Title: Zymomonas mobilis cysD (Sulfate adenylyltransferase subunit 2)

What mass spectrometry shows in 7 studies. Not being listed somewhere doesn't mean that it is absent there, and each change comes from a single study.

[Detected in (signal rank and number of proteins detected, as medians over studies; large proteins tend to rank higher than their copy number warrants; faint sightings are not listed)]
• cultured cells — rank 470 of 1500 (7 studies, 390 to 660)

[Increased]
• cellobiose-adapted growth vs glucose growth, in extracellular fraction (culture supernatant) of Zymomonas mobilis ZM4 expressing Caulobacter crescentus glycosyl hydrolase GH3: 1.7x (n=3)
• aerobic vs anaerobic growth, rich medium, growth phase, in Zymomonas mobilis ZM4 cells grown in rich medium with glucose: 3.2x (n=3)
• aerobic vs anaerobic growth, rich medium, stationary phase, in Zymomonas mobilis ZM4 cells grown in rich medium with glucose: 3.2x (n=3)
• minimal vs rich medium, anaerobic, growth phase, in Zymomonas mobilis ZM4 cells grown in minimal medium with glucose vs Zymomonas mobilis ZM4 cells grown in rich medium with glucose: 1.5x (n=3)
• 100% hydrolysate vs minimal medium, in Zymomonas mobilis ZM4 cultures grown anaerobically: 1.8x (n=3)

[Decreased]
• 0.3 M ethanol vs untreated minimal medium, in Zymomonas mobilis ZM4 cultures grown anaerobically: 1.6x (n=3)